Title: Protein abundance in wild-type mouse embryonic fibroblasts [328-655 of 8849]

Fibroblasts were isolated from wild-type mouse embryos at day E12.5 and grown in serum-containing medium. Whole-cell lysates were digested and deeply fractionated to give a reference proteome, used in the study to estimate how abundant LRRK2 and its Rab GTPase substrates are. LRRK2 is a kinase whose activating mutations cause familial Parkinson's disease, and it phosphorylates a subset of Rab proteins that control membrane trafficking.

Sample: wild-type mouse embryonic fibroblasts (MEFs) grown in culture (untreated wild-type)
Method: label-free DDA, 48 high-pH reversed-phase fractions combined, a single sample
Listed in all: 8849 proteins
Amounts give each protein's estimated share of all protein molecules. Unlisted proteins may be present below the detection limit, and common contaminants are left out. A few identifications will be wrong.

symbol,protein_id,name,share (ppm)
Arpc1b,Q9WV32,Actin-related protein 2/3 complex subunit 1B,580
Ube2n,P61089,Ubiquitin-conjugating enzyme E2 N,570
Psmd11,Q8BG32,26S proteasome non-ATPase regulatory subunit 11,570
Snrpg,P62309,Small nuclear ribonucleoprotein G,570
Septin7,O55131,Septin-7,570
Hnrnph1,O35737,Heterogeneous nuclear ribonucleoprotein H,560
Zyx,Q62523,Zyxin,560
Uqcrc2,Q9DB77,"Cytochrome b-c1 complex subunit 2, mitochondrial",550
Fkbp9,Q9Z247,Peptidyl-prolyl cis-trans isomerase FKBP9,550
Arf4,P61750,ADP-ribosylation factor 4,550
Postn,Q62009,Periostin,550
Ndufa4,Q62425,Cytochrome c oxidase subunit NDUFA4,550
Rab5c,P35278,Ras-related protein Rab-5C,550
Sod2,P09671,"Superoxide dismutase [Mn], mitochondrial",550
Rtn4,Q99P72,Reticulon-4,550
Hsd17b12,O70503,Very-long-chain 3-oxoacyl-CoA reductase,540
Rpl32,P62911,Large ribosomal subunit protein eL32,540
St13,Q99L47,Hsc70-interacting protein,540
Rpl37a,P61514,Large ribosomal subunit protein eL43,540
Hnrnpm,Q9D0E1,Heterogeneous nuclear ribonucleoprotein M,540
Nono,Q99K48,Non-POU domain-containing octamer-binding protein,540
Cct4,P80315,T-complex protein 1 subunit delta,540
Serpinb6,Q60854,Serpin B6,540
Prdx6,O08709,Peroxiredoxin-6,540
Fhl1,P97447,Four and a half LIM domains protein 1,530
Myo1c,Q9WTI7,Unconventional myosin-Ic,530
Rbbp7,Q60973,Histone-binding protein RBBP7,530
Tufm,Q8BFR5,"Elongation factor Tu, mitochondrial",530
Erp44,Q9D1Q6,Endoplasmic reticulum resident protein 44,520
Dbi,P31786,Acyl-CoA-binding protein,520
Bgn,P28653,Biglycan,520
Manf,Q9CXI5,Mesencephalic astrocyte-derived neurotrophic factor,520
Psma1,Q9R1P4,Proteasome subunit alpha type-1,520
Hint1,P70349,Adenosine 5'-monophosphoramidase HINT1,520
Gnb2,P62880,Guanine nucleotide-binding protein G(I)/G(S)/G(T) subunit beta-2,520
Dld,O08749,"Dihydrolipoyl dehydrogenase, mitochondrial",520
Pcbp2,Q61990,Poly(rC)-binding protein 2,520
U2af2,P26369,Splicing factor U2AF 65 kDa subunit,520
Ugdh,O70475,UDP-glucose 6-dehydrogenase,520
Kpnb1,P70168,Importin subunit beta-1,510
Pls3,Q99K51,Plastin-3,510
Aco2,Q99KI0,"Aconitate hydratase, mitochondrial",510
Ncl,P09405,Nucleolin,510
Cd81,P35762,CD81 antigen,510
Ahcy,P50247,Adenosylhomocysteinase,510
Snrpe,P62305,Small nuclear ribonucleoprotein E,510
Flnb,Q80X90,Filamin-B,510
Asah1,Q9WV54,Acid ceramidase,500
Fkbp10,Q61576,Peptidyl-prolyl cis-trans isomerase FKBP10,500
Mydgf,Q9CPT4,Myeloid-derived growth factor,500
Serbp1,Q9CY58,SERPINE1 mRNA-binding protein 1,500
Lamp1,P11438,Lysosome-associated membrane glycoprotein 1,500
Cyb5b,Q9CQX2,Cytochrome b5 type B,500
Rab14,Q91V41,Ras-related protein Rab-14,490
Psat1,Q99K85,Phosphoserine aminotransferase,490
Ppp1ca,P62137,Serine/threonine-protein phosphatase PP1-alpha catalytic subunit,490
Anxa4,P97429,Annexin A4,490
Acadl,P51174,"Long-chain specific acyl-CoA dehydrogenase, mitochondrial",490
Ppa1,Q9D819,Inorganic pyrophosphatase,480
Atox1,O08997,Copper transport protein ATOX1,480
Akr1a1,Q9JII6,Aldo-keto reductase family 1 member A1,480
Actr3,Q99JY9,Actin-related protein 3,480
Anp32b,Q9EST5,Acidic leucine-rich nuclear phosphoprotein 32 family member B,480
Rcn2,Q8BP92,Reticulocalbin-2,470
Atp5f1d,Q9D3D9,"ATP synthase F(1) complex subunit delta, mitochondrial",470
Snrpd1,P62315,Small nuclear ribonucleoprotein Sm D1,470
Capg,P24452,Macrophage-capping protein,470
Anxa7,Q07076,Annexin A7,470
Tbca,P48428,Tubulin-specific chaperone A,470
Erh,P84089,Enhancer of rudimentary homolog,460
Tubb2b,Q9CWF2,Tubulin beta-2B chain,460
Rnh1,Q91VI7,Ribonuclease inhibitor,460
Atp5pb,Q9CQQ7,"ATP synthase peripheral stalk subunit b, mitochondrial",460
Rtcb,Q99LF4,RNA-splicing ligase RtcB homolog,460
Clta,O08585,Clathrin light chain A,460
Tmed2,Q9R0Q3,Transmembrane emp24 domain-containing protein 2,460
Timp1,P12032,Metalloproteinase inhibitor 1,460
Fkbp11,Q9D1M7,Peptidyl-prolyl cis-trans isomerase FKBP11,460
Hadha,Q8BMS1,"Trifunctional enzyme subunit alpha, mitochondrial",450
Med6,Q921D4,Mediator of RNA polymerase II transcription subunit 6,450
Ppp2r1a,Q76MZ3,Serine/threonine-protein phosphatase 2A 65 kDa regulatory subunit A alpha isoform,450
Uba1,Q02053,Ubiquitin-like modifier-activating enzyme 1,450
Capns1,O88456,Calpain small subunit 1,450
Eif1,P48024,Eukaryotic translation initiation factor 1,450
Cryab,P23927,Alpha-crystallin B chain,450
Ndufa8,Q9DCJ5,NADH dehydrogenase [ubiquinone] 1 alpha subcomplex subunit 8,440
Nefm,P08553,Neurofilament medium polypeptide,440
Hadhb,Q99JY0,"Trifunctional enzyme subunit beta, mitochondrial",440
Amot,Q8VHG2,Angiomotin,440
Glrx,Q9QUH0,Glutaredoxin-1,440
Pcmt1,P23506,Protein-L-isoaspartate(D-aspartate) O-methyltransferase,440
Mtch2,Q791V5,Mitochondrial carrier homolog 2,440
Snu13,Q9D0T1,NHP2-like protein 1,440
Mesd,Q9ERE7,LRP chaperone MESD,430
Snrpd2,P62317,Small nuclear ribonucleoprotein Sm D2,430
Paics,Q9DCL9,Bifunctional phosphoribosylaminoimidazole carboxylase/phosphoribosylaminoimidazole succinocarboxamide synthetase,430
Gtpbp10,Q8K013,GTP-binding protein 10,430
Rbm3,O89086,RNA-binding protein 3,430
Ergic1,Q9DC16,Endoplasmic reticulum-Golgi intermediate compartment protein 1,430
Tln1,P26039,Talin-1,430
Uqcrc1,Q9CZ13,"Cytochrome b-c1 complex subunit 1, mitochondrial",430
Aldh2,P47738,"Aldehyde dehydrogenase, mitochondrial",430
Eif2s3x,Q9Z0N1,"Eukaryotic translation initiation factor 2 subunit 3, X-linked",430
Hprt1,P00493,Hypoxanthine-guanine phosphoribosyltransferase,430
G3bp1,P97855,Ras GTPase-activating protein-binding protein 1,430
Capzb,P47757,F-actin-capping protein subunit beta,430
Nars1,Q8BP47,"Asparagine--tRNA ligase, cytoplasmic",430
Plec,Q9QXS1,Plectin,430
Psma6,Q9QUM9,Proteasome subunit alpha type-6,420
Mtco1,P00397,Cytochrome c oxidase subunit 1,420
Cd63,P41731,CD63 antigen,420
Sdha,Q8K2B3,"Succinate dehydrogenase [ubiquinone] flavoprotein subunit, mitochondrial",420
Hspa1l,P16627,Heat shock 70 kDa protein 1-like,420
Lox,P28301,Protein-lysine 6-oxidase,420
Syncrip,Q7TMK9,Heterogeneous nuclear ribonucleoprotein Q,420
P4ha1,Q60715,Prolyl 4-hydroxylase subunit alpha-1,410
Nutf2,P61971,Nuclear transport factor 2,410
Tmed9,Q99KF1,Transmembrane emp24 domain-containing protein 9,410
Lrpap1,P55302,Alpha-2-macroglobulin receptor-associated protein,410
Psmd7,P26516,26S proteasome non-ATPase regulatory subunit 7,410
Capza1,P47753,F-actin-capping protein subunit alpha-1,410
Prdx3,P20108,"Thioredoxin-dependent peroxide reductase, mitochondrial",410
Atp5mk,Q78IK2,"ATP synthase F(0) complex subunit k, mitochondrial",410
Lamtor3,O88653,Ragulator complex protein LAMTOR3,410
Nap1l4,Q78ZA7,Nucleosome assembly protein 1-like 4,410
Plod3,Q9R0E1,Multifunctional procollagen lysine hydroxylase and glycosyltransferase LH3,410
Lgals3bp,Q07797,Galectin-3-binding protein,400
Arl6ip5,Q8R5J9,PRA1 family protein 3,400
Tpm2,P58774,Tropomyosin beta chain,400
Macroh2a1,Q9QZQ8,Core histone macro-H2A.1,400
Ehd2,Q8BH64,EH domain-containing protein 2,400
Scpep1,Q920A5,Retinoid-inducible serine carboxypeptidase,400
Taldo1,Q93092,Transaldolase,400
Banf1,O54962,Barrier-to-autointegration factor,400
Prps1,Q9D7G0,Ribose-phosphate pyrophosphokinase 1,390
Ak1,Q9R0Y5,Adenylate kinase isoenzyme 1,390
Eif1ax,Q8BMJ3,"Eukaryotic translation initiation factor 1A, X-chromosomal",390
Ywhaq,P68254,14-3-3 protein theta,390
Slc25a11,Q9CR62,Mitochondrial 2-oxoglutarate/malate carrier protein,390
Lamtor1,Q9CQ22,Ragulator complex protein LAMTOR1,390
Ak2,Q9WTP6,"Adenylate kinase 2, mitochondrial",390
Ddx3x,Q62167,ATP-dependent RNA helicase DDX3X,390
Prmt1,Q9JIF0,Protein arginine N-methyltransferase 1,390
Cnpy2,Q9QXT0,Protein canopy homolog 2,390
Cmpk1,Q9DBP5,UMP-CMP kinase,380
Lyz2/Lyz1,P08905,Lysozyme C-2,380
Tnc,Q80YX1,Tenascin,380
Cox5a,P12787,"Cytochrome c oxidase subunit 5A, mitochondrial",380
Psma4,Q9R1P0,Proteasome subunit alpha type-4,380
Psmb2,Q9R1P3,Proteasome subunit beta type-2,380
Ruvbl1,P60122,RuvB-like 1,380
Aldh18a1,Q9Z110,Delta-1-pyrroline-5-carboxylate synthase,380
Cox6b1,P56391,Cytochrome c oxidase subunit 6B1,380
Hspa4,Q61316,Heat shock 70 kDa protein 4,380
Cnn1,Q08091,Calponin-1,370
Eif3f,Q9DCH4,Eukaryotic translation initiation factor 3 subunit F,370
Akr1b1,P45376,Aldo-keto reductase family 1 member B1,370
Stip1,Q60864,Stress-induced-phosphoprotein 1,370
Fabp5,Q05816,Fatty acid-binding protein 5,370
Dtd2,Q8BHA3,D-aminoacyl-tRNA deacylase 2,370
Hnrnpf,Q9Z2X1,Heterogeneous nuclear ribonucleoprotein F,370
Spp1,P10923,Osteopontin,370
Fbl,P35550,rRNA 2'-O-methyltransferase fibrillarin,370
Fkbp3,Q62446,Peptidyl-prolyl cis-trans isomerase FKBP3,370
Impdh2,P24547,Inosine-5'-monophosphate dehydrogenase 2,370
Sh3bgrl3,Q91VW3,SH3 domain-binding glutamic acid-rich-like protein 3,370
Il1rn,P25085,Interleukin-1 receptor antagonist protein,360
Mrps16,Q9CPX7,Small ribosomal subunit protein bS16m,360
Sec61g,P60060,Protein transport protein Sec61 subunit gamma,360
Psmb1,O09061,Proteasome subunit beta type-1,360
Sub1,P11031,Activated RNA polymerase II transcriptional coactivator p15,360
Rtn3,Q9ES97,Reticulon-3,360
Sec61a1,P61620,Protein transport protein Sec61 subunit alpha isoform 1,360
Sfpq,Q8VIJ6,"Splicing factor, proline- and glutamine-rich",360
Elavl1,P70372,ELAV-like protein 1,360
Gns,Q8BFR4,N-acetylglucosamine-6-sulfatase,360
Mlec,Q6ZQI3,Malectin,360
Psmc6,P62334,26S proteasome regulatory subunit 10B,360
Spcs1,Q9D958,Signal peptidase complex subunit 1,360
Yipf5,Q9EQQ2,Protein YIPF5,360
Itga5,P11688,Integrin alpha-5,350
Idh3a,Q9D6R2,"Isocitrate dehydrogenase [NAD] subunit alpha, mitochondrial",350
Tmsb4x,P20065,Thymosin beta-4,350
Mgst1,Q91VS7,Microsomal glutathione S-transferase 1,350
Arhgdib,Q61599,Rho GDP-dissociation inhibitor 2,350
Cbx3,P23198,Chromobox protein homolog 3,350
Ehd1,Q9WVK4,EH domain-containing protein 1,350
Clic4,Q9QYB1,Chloride intracellular channel protein 4,350
Fau,P62862,Ubiquitin-like FUBI-ribosomal protein eS30 fusion protein,350
Psmb7,P70195,Proteasome subunit beta type-7,350
Myadm,O35682,Myeloid-associated differentiation marker,350
Btf3l4,Q9CQH7,Transcription factor BTF3 homolog 4,350
Gnb1,P62874,Guanine nucleotide-binding protein G(I)/G(S)/G(T) subunit beta-1,350
Dpysl2,O08553,Dihydropyrimidinase-related protein 2,350
Eif3b,Q8JZQ9,Eukaryotic translation initiation factor 3 subunit B,350
Srsf1,Q6PDM2,Serine/arginine-rich splicing factor 1,350
Hnrnpdl,Q9Z130,Heterogeneous nuclear ribonucleoprotein D-like,350
Nedd4,P46935,E3 ubiquitin-protein ligase NEDD4,340
Ywhah,P68510,14-3-3 protein eta,340
Psme1,P97371,Proteasome activator complex subunit 1,340
Rab18,P35293,Ras-related protein Rab-18,340
Arpc5,Q9CPW4,Actin-related protein 2/3 complex subunit 5,340
Inhca,Q9DBD0,Inhibitor of carbonic anhydrase,340
Hnrnpa0,Q9CX86,Heterogeneous nuclear ribonucleoprotein A0,340
Dad1,P61804,Dolichyl-diphosphooligosaccharide--protein glycosyltransferase subunit DAD1,340
Capn2,O08529,Calpain-2 catalytic subunit,340
Iqgap1,Q9JKF1,Ras GTPase-activating-like protein IQGAP1,340
Atl3,Q91YH5,Atlastin-3,340
Sar1b,Q9CQC9,Small COPII coat GTPase SAR1B,340
Eif3i,Q9QZD9,Eukaryotic translation initiation factor 3 subunit I,340
Park7,Q99LX0,Parkinson disease protein 7 homolog,340
Rer1,Q9CQU3,Protein RER1,340
Vapa,Q9WV55,Vesicle-associated membrane protein-associated protein A,340
Matr3,Q8K310,Matrin-3,330
Srp14,P16254,Signal recognition particle 14 kDa protein,330
Dnajb11,Q99KV1,DnaJ homolog subfamily B member 11,330
Hyou1,Q9JKR6,Hypoxia up-regulated protein 1,330
Snrpb/Snrpn,P27048,Small nuclear ribonucleoprotein-associated protein B,330
Psmc4,P54775,26S proteasome regulatory subunit 6B,330
Ruvbl2,Q9WTM5,RuvB-like 2,330
Psma3,O70435,Proteasome subunit alpha type-3,330
Copz1,P61924,Coatomer subunit zeta-1,330
Btf3,Q64152,Transcription factor BTF3,330
Psmd2,Q8VDM4,26S proteasome non-ATPase regulatory subunit 2,330
Psmc5,P62196,26S proteasome regulatory subunit 8,330
Tmem43,Q9DBS1,Transmembrane protein 43,320
Mtatp8,P03930,ATP synthase F(0) complex subunit 8,320
Acat1,Q8QZT1,"Acetyl-CoA acetyltransferase, mitochondrial",320
Myof,Q69ZN7,Myoferlin,320
Srsf7,Q8BL97,Serine/arginine-rich splicing factor 7,320
Rars1,Q9D0I9,"Arginine--tRNA ligase, cytoplasmic",320
Col12a1,Q60847,Collagen alpha-1(XII) chain,320
Lmnb1,P14733,Lamin-B1,320
Atp2a2,O55143,Sarcoplasmic/endoplasmic reticulum calcium ATPase 2,320
Immt,Q8CAQ8,MICOS complex subunit Mic60,320
P4ha2,Q60716,Prolyl 4-hydroxylase subunit alpha-2,320
Strap,Q9Z1Z2,Serine-threonine kinase receptor-associated protein,320
Srprb,P47758,Signal recognition particle receptor subunit beta,320
Ube2l3,P68037,Ubiquitin-conjugating enzyme E2 L3,310
Basp1,Q91XV3,Brain acid soluble protein 1,310
Psmc1,P62192,26S proteasome regulatory subunit 4,310
Ndufb4,Q9CQC7,NADH dehydrogenase [ubiquinone] 1 beta subcomplex subunit 4,310
Crtap,Q9CYD3,Cartilage-associated protein,310
Pdcd6ip,Q9WU78,Programmed cell death 6-interacting protein,310
Psmd6,Q99JI4,26S proteasome non-ATPase regulatory subunit 6,310
Nucb1,Q02819,Nucleobindin-1,310
Copa,Q8CIE6,Coatomer subunit alpha,310
Psma2,P49722,Proteasome subunit alpha type-2,310
Ctsz,Q9WUU7,Cathepsin Z,310
Sdhb,Q9CQA3,"Succinate dehydrogenase [ubiquinone] iron-sulfur subunit, mitochondrial",310
Alyref,O08583,THO complex subunit 4,310
Psmd13,Q9WVJ2,26S proteasome non-ATPase regulatory subunit 13,310
Psmc2,P46471,26S proteasome regulatory subunit 7,310
Niban2,Q8R1F1,Protein Niban 2,300
Ilf3,Q9Z1X4,Interleukin enhancer-binding factor 3,300
Suclg1,Q9WUM5,"Succinate--CoA ligase [ADP/GDP-forming] subunit alpha, mitochondrial",300
Flnc,Q8VHX6,Filamin-C,300
Dars1,Q922B2,"Aspartate--tRNA ligase, cytoplasmic",300
Eif4e,P63073,Eukaryotic translation initiation factor 4E,300
Ap2b1,Q9DBG3,AP-2 complex subunit beta,300
Srsf2,Q62093,Serine/arginine-rich splicing factor 2,300
Otub1,Q7TQI3,Ubiquitin thioesterase OTUB1,300
Pdhb,Q9D051,"Pyruvate dehydrogenase E1 component subunit beta, mitochondrial",290
Pfn2,Q9JJV2,Profilin-2,290
Ctps1,P70698,CTP synthase 1,290
Anxa8,O35640,Annexin A8,290
Ube2v1,Q9CZY3,Ubiquitin-conjugating enzyme E2 variant 1,290
Hexb,P20060,Beta-hexosaminidase subunit beta,290
Copb1,Q9JIF7,Coatomer subunit beta,290
Lman2,Q9DBH5,Vesicular integral-membrane protein VIP36,280
Glb1,P23780,Beta-galactosidase,280
Eif3l,Q8QZY1,Eukaryotic translation initiation factor 3 subunit L,280
Pdcd5,P56812,Programmed cell death protein 5,280
Eif3a,P23116,Eukaryotic translation initiation factor 3 subunit A,280
Ostc,Q78XF5,Oligosaccharyltransferase complex subunit OSTC,280
Actr1a,P61164,Alpha-centractin,280
Pdlim5,Q8CI51,PDZ and LIM domain protein 5,280
Prpf19,Q99KP6,Pre-mRNA-processing factor 19,280
Lpp,Q8BFW7,Lipoma-preferred partner homolog,280
Pnp,P23492,Purine nucleoside phosphorylase,280
Atic,Q9CWJ9,Bifunctional purine biosynthesis protein ATIC,280
Psmb5,O55234,Proteasome subunit beta type-5,280
Glipr2,Q9CYL5,Golgi-associated plant pathogenesis-related protein 1,280
Txndc17,Q9CQM5,Thioredoxin domain-containing protein 17,280
Atp6v1b2,P62814,"V-type proton ATPase subunit B, brain isoform",280
Pdia5,Q921X9,Protein disulfide-isomerase A5,280
Ralb,Q9JIW9,Ras-related protein Ral-B,280
Hexa,P29416,Beta-hexosaminidase subunit alpha,280
Anp32a,O35381,Acidic leucine-rich nuclear phosphoprotein 32 family member A,280
Kgd4,Q9CQX8,Alpha-ketoglutarate dehydrogenase component 4,280
Eif3h,Q91WK2,Eukaryotic translation initiation factor 3 subunit H,280
Ndufv1,Q91YT0,"NADH dehydrogenase [ubiquinone] flavoprotein 1, mitochondrial",270
Cyc1,Q9D0M3,"Cytochrome c1, heme protein, mitochondrial",270
Arl1,P61211,ADP-ribosylation factor-like protein 1,270
Magoh/Magohb,P61327,Protein mago nashi homolog,270
Eloc,P83940,Elongin-C,270
Cks2,P56390,Cyclin-dependent kinases regulatory subunit 2,270
Dlst,Q9D2G2,"Dihydrolipoyllysine-residue succinyltransferase component of 2-oxoglutarate dehydrogenase complex, mitochondrial",270
Ilf2,Q9CXY6,Interleukin enhancer-binding factor 2,270
Surf4,Q64310,Surfeit locus protein 4,270
Arpc3,Q9JM76,Actin-related protein 2/3 complex subunit 3,270
Bola2,Q8BGS2,BolA-like protein 2,270
Arcn1,Q5XJY5,Coatomer subunit delta,270
Plpp3,Q99JY8,Phospholipid phosphatase 3,270
Col1a2,Q01149,Collagen alpha-2(I) chain,270
Tmem33,Q9CR67,Transmembrane protein 33,270
Arf5,P84084,ADP-ribosylation factor 5,270
Hmgb2,P30681,High mobility group protein B2,270
Fth1,P09528,Ferritin heavy chain,270
Ccn1,P18406,CCN family member 1,270
Oxct1,Q9D0K2,"Succinyl-CoA:3-ketoacid coenzyme A transferase 1, mitochondrial",270
Tmed3,Q78IS1,Transmembrane emp24 domain-containing protein 3,270
Psmd14,O35593,26S proteasome non-ATPase regulatory subunit 14,270
Tmem258,P61166,Dolichyl-diphosphooligosaccharide--protein glycosyltransferase subunit TMEM258,270
Elob,P62869,Elongin-B,270
Mpc1,P63030,Mitochondrial pyruvate carrier 1,260
Arf6,P62331,ADP-ribosylation factor 6,260
Dnaja1,P63037,DnaJ homolog subfamily A member 1,260
Cdipt,Q8VDP6,CDP-diacylglycerol--inositol 3-phosphatidyltransferase,260
Acot9/Acot10,Q9R0X4,"Acyl-coenzyme A thioesterase 9, mitochondrial",260
Dhx9,O70133,ATP-dependent RNA helicase A,260
Nedd8,P29595,Ubiquitin-like protein NEDD8,260
Hdgf,P51859,Hepatoma-derived growth factor,260
Ssb,P32067,Lupus La protein homolog,260
Psmb10,O35955,Proteasome subunit beta type-10,260
Eif3m,Q99JX4,Eukaryotic translation initiation factor 3 subunit M,260
Sfxn3,Q91V61,Sideroflexin-3,260
Grpel1,Q99LP6,"GrpE protein homolog 1, mitochondrial",260